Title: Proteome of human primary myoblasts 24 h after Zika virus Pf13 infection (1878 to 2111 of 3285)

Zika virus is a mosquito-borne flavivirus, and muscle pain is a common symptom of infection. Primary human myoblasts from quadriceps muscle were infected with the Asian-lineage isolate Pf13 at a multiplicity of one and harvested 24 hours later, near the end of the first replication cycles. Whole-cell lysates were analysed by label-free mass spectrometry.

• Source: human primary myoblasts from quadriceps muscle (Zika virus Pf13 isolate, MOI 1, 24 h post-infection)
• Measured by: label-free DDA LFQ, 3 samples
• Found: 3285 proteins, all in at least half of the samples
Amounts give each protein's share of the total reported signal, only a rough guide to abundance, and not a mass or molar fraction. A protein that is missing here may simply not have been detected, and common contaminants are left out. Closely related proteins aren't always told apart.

1878. PRKAG1 – 5'-AMP-activated protein kinase subunit gamma-1	23 ppm
1879. GNPNAT1 – Glucosamine 6-phosphate N-acetyltransferase	23 ppm
1880. PNLIP – Pancreatic triacylglycerol lipase	23 ppm
1881. IAH1 – Isoamyl acetate-hydrolyzing esterase 1 homolog	23 ppm
1882. EXOC2 – Exocyst complex component 2	23 ppm
1883. PFAS – Phosphoribosylformylglycinamidine synthase	23 ppm
1884. GCLM – Glutamate--cysteine ligase regulatory subunit	23 ppm
1885. EML2 – Echinoderm microtubule-associated protein-like 2	23 ppm
1886. API5 – Apoptosis inhibitor 5	23 ppm
1887. SUCLA2 – Succinate--CoA ligase [ADP-forming] subunit beta, mitochondrial	23 ppm
1888. RUFY1 – RUN and FYVE domain-containing protein 1	23 ppm
1889. LTBP2 – Latent-transforming growth factor beta-binding protein 2	23 ppm
1890. FTL – Ferritin light chain	23 ppm
1891. RTN3 – Reticulon-3	23 ppm
1892. RRM2B – Ribonucleoside-diphosphate reductase subunit M2 B	23 ppm
1893. LPCAT2 – Lysophosphatidylcholine acyltransferase 2	23 ppm
1894. IPO9 – Importin-9	23 ppm
1895. DNAJC10 – DnaJ homolog subfamily C member 10	23 ppm
1896. HMOX2 – Heme oxygenase 2	23 ppm
1897. SLC35F6 – Solute carrier family 35 member F6	23 ppm
1898. IMPDH1 – Inosine-5'-monophosphate dehydrogenase 1	23 ppm
1899. APP – Amyloid-beta precursor protein	23 ppm
1900. NLN – Neurolysin, mitochondrial	23 ppm
1901. LSM6 – U6 snRNA-associated Sm-like protein LSm6	23 ppm
1902. RAB13 – Ras-related protein Rab-13	23 ppm
1903. OSBPL8 – Oxysterol-binding protein-related protein 8	22 ppm
1904. DPM1 – Dolichol-phosphate mannosyltransferase subunit 1	22 ppm
1905. LGALS3BP – Galectin-3-binding protein	22 ppm
1906. NUDCD3 – NudC domain-containing protein 3	22 ppm
1907. SRSF11 – Serine/arginine-rich splicing factor 11	22 ppm
1908. QKI – KH domain-containing RNA-binding protein QKI	22 ppm
1909. MPI – Mannose-6-phosphate isomerase	22 ppm
1910. SAP18 – Histone deacetylase complex subunit SAP18	22 ppm
1911. GOLIM4 – Golgi integral membrane protein 4	22 ppm
1912. XRN2 – 5'-3' exoribonuclease 2	22 ppm
1913. SETD7 – Histone-lysine N-methyltransferase SETD7	22 ppm
1914. FADD – FAS-associated death domain protein	22 ppm
1915. SPR – Sepiapterin reductase	22 ppm
1916. TECR – Very-long-chain enoyl-CoA reductase	22 ppm
1917. NENF – Neudesin	22 ppm
1918. AIDA – Axin interactor, dorsalization-associated protein	22 ppm
1919. GCC2 – GRIP and coiled-coil domain-containing protein 2	22 ppm
1920. RAP2B – Ras-related protein Rap-2b	22 ppm
1921. SLC44A2 – Choline transporter-like protein 2	22 ppm
1922. EIF2B2 – Translation initiation factor eIF2B subunit beta	22 ppm
1923. ADIRF – Adipogenesis regulatory factor	22 ppm
1924. EPM2AIP1 – EPM2A-interacting protein 1	22 ppm
1925. RBM39 – RNA-binding protein 39	22 ppm
1926. ELMOD2 – ELMO domain-containing protein 2	22 ppm
1927. PES1 – Pescadillo homolog	22 ppm
1928. RPS6KA3 – Ribosomal protein S6 kinase alpha-3	22 ppm
1929. RAB35 – Ras-related protein Rab-35	22 ppm
1930. MFF – Mitochondrial fission factor	22 ppm
1931. GNG5 – Guanine nucleotide-binding protein G(I)/G(S)/G(O) subunit gamma-5	22 ppm
1932. NHLRC2 – NHL repeat-containing protein 2	22 ppm
1933. PMPCA – Mitochondrial-processing peptidase subunit alpha	22 ppm
1934. VPS26B – Vacuolar protein sorting-associated protein 26B	22 ppm
1935. RDH11 – Retinol dehydrogenase 11	22 ppm
1936. ERLIN1 – Erlin-1	22 ppm
1937. TCIRG1 – V-type proton ATPase 116 kDa subunit a 3	22 ppm
1938. UBE2V2 – Ubiquitin-conjugating enzyme E2 variant 2	21 ppm
1939. MSI2 – RNA-binding protein Musashi homolog 2	21 ppm
1940. NRAS – GTPase NRas	21 ppm
1941. COL8A1 – Collagen alpha-1(VIII) chain	21 ppm
1942. FAHD1 – Oxaloacetate tautomerase FAHD1, mitochondrial	21 ppm
1943. CAMK2G – Calcium/calmodulin-dependent protein kinase type II subunit gamma	21 ppm
1944. CHMP2B – Charged multivesicular body protein 2b	21 ppm
1945. COPG2 – Coatomer subunit gamma-2	21 ppm
1946. ATP5MF – ATP synthase F(0) complex subunit f, mitochondrial	21 ppm
1947. GNAI3 – Guanine nucleotide-binding protein G(i) subunit alpha-3	21 ppm
1948. DNPH1 – 5-hydroxymethyl-dUMP N-hydrolase	21 ppm
1949. KYAT3 – Kynurenine--oxoglutarate transaminase 3	21 ppm
1950. GNPDA2 – Glucosamine-6-phosphate deaminase 2	21 ppm
1951. CTSL – Procathepsin L	21 ppm
1952. ADD3 – Gamma-adducin	21 ppm
1953. NF2 – Merlin	21 ppm
1954. CERCAM – Inactive glycosyltransferase 25 family member 3	21 ppm
1955. ZC3HAV1 – Zinc finger CCCH-type antiviral protein 1	21 ppm
1956. MACROH2A2 – Core histone macro-H2A.2	21 ppm
1957. ENOPH1 – Enolase-phosphatase E1	21 ppm
1958. SDF2L1 – Stromal cell-derived factor 2-like protein 1	21 ppm
1959. CDC5L – Cell division cycle 5-like protein	21 ppm
1960. THUMPD1 – THUMP domain-containing protein 1	21 ppm
1961. TMEM165 – Putative divalent cation/proton antiporter TMEM165	21 ppm
1962. WDR77 – Methylosome protein WDR77	21 ppm
1963. PIGS – GPI-anchor transamidase component PIGS	21 ppm
1964. SCAMP1 – Secretory carrier-associated membrane protein 1	21 ppm
1965. LZTFL1 – Leucine zipper transcription factor-like protein 1	20 ppm
1966. PAFAH1B3 – Platelet-activating factor acetylhydrolase IB subunit alpha1	20 ppm
1967. SLAIN2 – SLAIN motif-containing protein 2	20 ppm
1968. ALDH1L2 – Mitochondrial 10-formyltetrahydrofolate dehydrogenase	20 ppm
1969. LNPEP – Leucyl-cystinyl aminopeptidase	20 ppm
1970. NSDHL – Sterol-4-alpha-carboxylate 3-dehydrogenase, decarboxylating	20 ppm
1971. GSTM2 – Glutathione S-transferase Mu 2	20 ppm
1972. HDAC2 – Histone deacetylase 2	20 ppm
1973. ALG5 – Dolichyl-phosphate beta-glucosyltransferase	20 ppm
1974. PGM2L1 – Glucose 1,6-bisphosphate synthase	20 ppm
1975. RPRD1B – Regulation of nuclear pre-mRNA domain-containing protein 1B	20 ppm
1976. AASDHPPT – L-aminoadipate-semialdehyde dehydrogenase-phosphopantetheinyl transferase	20 ppm
1977. NOP2 – 28S rRNA (cytosine(4447)-C(5))-methyltransferase	20 ppm
1978. INPPL1 – Phosphatidylinositol 3,4,5-trisphosphate 5-phosphatase 2	20 ppm
1979. PPM1G – Protein phosphatase 1G	20 ppm
1980. EXOC5 – Exocyst complex component 5	20 ppm
1981. IDH3B – Isocitrate dehydrogenase [NAD] subunit beta, mitochondrial	20 ppm
1982. PPFIA1 – Liprin-alpha-1	20 ppm
1983. EIF2B4 – Translation initiation factor eIF2B subunit delta	20 ppm
1984. NDUFS2 – NADH dehydrogenase [ubiquinone] iron-sulfur protein 2, mitochondrial	20 ppm
1985. RER1 – Protein RER1	20 ppm
1986. RABGGTB – Geranylgeranyl transferase type-2 subunit beta	19 ppm
1987. SRRM1 – Serine/arginine repetitive matrix protein 1	19 ppm
1988. CCDC9B – Coiled-coil domain-containing protein 9B	19 ppm
1989. COASY – Bifunctional coenzyme A synthase	19 ppm
1990. CHD4 – Chromodomain-helicase-DNA-binding protein 4	19 ppm
1991. SYNPO2L – Synaptopodin 2-like protein	19 ppm
1992. PHLDB2 – Pleckstrin homology-like domain family B member 2	19 ppm
1993. B4GALT1 – Beta-1,4-galactosyltransferase 1	19 ppm
1994. LAMTOR2 – Ragulator complex protein LAMTOR2	19 ppm
1995. ABRACL – Costars family protein ABRACL	19 ppm
1996. RRAGC/RRAGD – Ras-related GTP-binding protein C	19 ppm
1997. ZFR – Zinc finger RNA-binding protein	19 ppm
1998. STOM – Stomatin	19 ppm
1999. MTCH1 – Mitochondrial carrier homolog 1	19 ppm
2000. ENY2 – Transcription and mRNA export factor ENY2	19 ppm
2001. SUMO3 – Small ubiquitin-related modifier 3	19 ppm
2002. FAM114A2 – Protein FAM114A2	19 ppm
2003. HIBADH – 3-hydroxyisobutyrate dehydrogenase, mitochondrial	19 ppm
2004. SUN1 – SUN domain-containing protein 1	19 ppm
2005. PLCB3 – 1-phosphatidylinositol 4,5-bisphosphate phosphodiesterase beta-3	19 ppm
2006. EXOC3 – Exocyst complex component 3	19 ppm
2007. LAMTOR4 – Ragulator complex protein LAMTOR4	19 ppm
2008. SDSL – Serine dehydratase-like	19 ppm
2009. VAMP5 – Vesicle-associated membrane protein 5	19 ppm
2010. EMC8 – ER membrane protein complex subunit 8	19 ppm
2011. AFG3L2 – Mitochondrial inner membrane m-AAA protease component AFG3L2	19 ppm
2012. PPIL3 – Peptidyl-prolyl cis-trans isomerase-like 3	19 ppm
2013. CBFB – Core-binding factor subunit beta	19 ppm
2014. TOMM40 – Mitochondrial import receptor subunit TOM40 homolog	19 ppm
2015. CPQ – Carboxypeptidase Q	19 ppm
2016. SNX5 – Sorting nexin-5	19 ppm
2017. NIT1 – Deaminated glutathione amidase	19 ppm
2018. CNOT1 – CCR4-NOT transcription complex subunit 1	19 ppm
2019. TFRC – Transferrin receptor protein 1	19 ppm
2020. FARP1 – FERM, ARHGEF and pleckstrin domain-containing protein 1	19 ppm
2021. ACO1 – Cytoplasmic aconitate hydratase	19 ppm
2022. WDFY1 – WD repeat and FYVE domain-containing protein 1	18 ppm
2023. GOLT1B – Vesicle transport protein GOT1B	18 ppm
2024. SUPT16H – FACT complex subunit SPT16	18 ppm
2025. DDX23 – Probable ATP-dependent RNA helicase DDX23	18 ppm
2026. BSDC1 – BSD domain-containing protein 1	18 ppm
2027. ZNF185 – Zinc finger protein 185	18 ppm
2028. ATG3 – Ubiquitin-like-conjugating enzyme ATG3	18 ppm
2029. ANKLE2 – Ankyrin repeat and LEM domain-containing protein 2	18 ppm
2030. HDGFL3 – Hepatoma-derived growth factor-related protein 3	18 ppm
2031. CHTOP – Chromatin target of PRMT1 protein	18 ppm
2032. DAPK3 – Death-associated protein kinase 3	18 ppm
2033. SH3GLB2 – Endophilin-B2	18 ppm
2034. CHP1 – Calcineurin B homologous protein 1	18 ppm
2035. EPS8 – Epidermal growth factor receptor kinase substrate 8	18 ppm
2036. KIFBP – KIF-binding protein	18 ppm
2037. PLEKHO2 – Pleckstrin homology domain-containing family O member 2	18 ppm
2038. PTGIS – Prostacyclin synthase	18 ppm
2039. CIAO1 – Probable cytosolic iron-sulfur protein assembly protein CIAO1	18 ppm
2040. TCEAL3/TCEAL5/TCEAL6 – Transcription elongation factor A protein-like 3	18 ppm
2041. SLIRP – SRA stem-loop-interacting RNA-binding protein, mitochondrial	18 ppm
2042. RILPL1 – RILP-like protein 1	18 ppm
2043. ENDOD1 – Endonuclease domain-containing 1 protein	18 ppm
2044. NDUFA13 – NADH dehydrogenase [ubiquinone] 1 alpha subcomplex subunit 13	18 ppm
2045. ARFGAP2 – ADP-ribosylation factor GTPase-activating protein 2	18 ppm
2046. XPOT – Exportin-T	18 ppm
2047. BCAP29 – B-cell receptor-associated protein 29	18 ppm
2048. RELCH – RAB11-binding protein RELCH	18 ppm
2049. RAB23 – Ras-related protein Rab-23	18 ppm
2050. COX6B1 – Cytochrome c oxidase subunit 6B1	18 ppm
2051. RALB – Ras-related protein Ral-B	18 ppm
2052. SETD3 – Actin-histidine N-methyltransferase	18 ppm
2053. HACD2 – Very-long-chain (3R)-3-hydroxyacyl-CoA dehydratase 2	18 ppm
2054. RMDN3 – Regulator of microtubule dynamics protein 3	18 ppm
2055. EPS8L2 – Epidermal growth factor receptor kinase substrate 8-like protein 2	18 ppm
2056. SMC1A – Structural maintenance of chromosomes protein 1A	18 ppm
2057. GCLC – Glutamate--cysteine ligase catalytic subunit	18 ppm
2058. SAR1B – Small COPII coat GTPase SAR1B	18 ppm
2059. RBM24/RBM38 – RNA-binding protein 24	18 ppm
2060. PPA2 – Inorganic pyrophosphatase 2, mitochondrial	18 ppm
2061. MYO1E – Unconventional myosin-Ie	17 ppm
2062. STXBP3 – Syntaxin-binding protein 3	17 ppm
2063. HYPK – Huntingtin-interacting protein K	17 ppm
2064. IGBP1 – Immunoglobulin-binding protein 1	17 ppm
2065. EXOC6B – Exocyst complex component 6B	17 ppm
2066. ATP13A1 – Endoplasmic reticulum transmembrane helix translocase	17 ppm
2067. CCAR1 – Cell division cycle and apoptosis regulator protein 1	17 ppm
2068. QNG1 – Queuosine 5'-phosphate N-glycosylase/hydrolase	17 ppm
2069. SORT1 – Sortilin	17 ppm
2070. RBP1 – Retinol-binding protein 1	17 ppm
2071. GOSR2 – Golgi SNAP receptor complex member 2	17 ppm
2072. SNX9 – Sorting nexin-9	17 ppm
2073. KGD4 – Alpha-ketoglutarate dehydrogenase component 4	17 ppm
2074. MAGED1 – Melanoma-associated antigen D1	17 ppm
2075. PAIP1 – Polyadenylate-binding protein-interacting protein 1	17 ppm
2076. PMPCB – Mitochondrial-processing peptidase subunit beta	17 ppm
2077. SIRPA/SIRPB1 – Tyrosine-protein phosphatase non-receptor type substrate 1	17 ppm
2078. TCP11L1 – T-complex protein 11-like protein 1	17 ppm
2079. NUP98 – Nuclear pore complex protein Nup98-Nup96	17 ppm
2080. NHERF1 – Na(+)/H(+) exchange regulatory cofactor NHE-RF1	17 ppm
2081. FTO – Alpha-ketoglutarate-dependent dioxygenase FTO	17 ppm
2082. TCOF1 – Treacle protein	17 ppm
2083. PGAM5 – Serine/threonine-protein phosphatase PGAM5, mitochondrial	17 ppm
2084. CYBRD1 – Plasma membrane ascorbate-dependent reductase CYBRD1	17 ppm
2085. AKT1S1 – Proline-rich AKT1 substrate 1	17 ppm
2086. PPP4R1 – Serine/threonine-protein phosphatase 4 regulatory subunit 1	17 ppm
2087. ACAP2 – Arf-GAP with coiled-coil, ANK repeat and PH domain-containing protein 2	17 ppm
2088. ITGA4 – Integrin alpha-4	17 ppm
2089. OSBPL3 – Oxysterol-binding protein-related protein 3	17 ppm
2090. CCN1 – CCN family member 1	17 ppm
2091. ALDH4A1 – Delta-1-pyrroline-5-carboxylate dehydrogenase, mitochondrial	17 ppm
2092. WDR26 – WD repeat-containing protein 26	17 ppm
2093. MPZL1 – Myelin protein zero-like protein 1	17 ppm
2094. SF3B4 – Splicing factor 3B subunit 4	17 ppm
2095. NCSTN – Nicastrin	17 ppm
2096. ARMT1 – Damage-control phosphatase ARMT1	17 ppm
2097. CAB39 – Calcium-binding protein 39	17 ppm
2098. SDHB – Succinate dehydrogenase [ubiquinone] iron-sulfur subunit, mitochondrial	17 ppm
2099. CIAO2B – Cytosolic iron-sulfur assembly component 2B	17 ppm
2100. EPG5 – Ectopic P granules protein 5 homolog	17 ppm
2101. SMPD1 – Sphingomyelin phosphodiesterase	17 ppm
2102. CAVIN4 – Caveolae-associated protein 4	17 ppm
2103. EMC2 – ER membrane protein complex subunit 2	17 ppm
2104. ACTL6A – Actin-like protein 6A	17 ppm
2105. MMP14 – Matrix metalloproteinase-14	17 ppm
2106. TRNT1 – CCA tRNA nucleotidyltransferase 1, mitochondrial	17 ppm
2107. TMED3 – Transmembrane emp24 domain-containing protein 3	17 ppm
2108. ERLEC1 – Endoplasmic reticulum lectin 1	16 ppm
2109. SELENOF – Selenoprotein F	16 ppm
2110. POSTN – Periostin	16 ppm
2111. XRCC4 – DNA repair protein XRCC4	16 ppm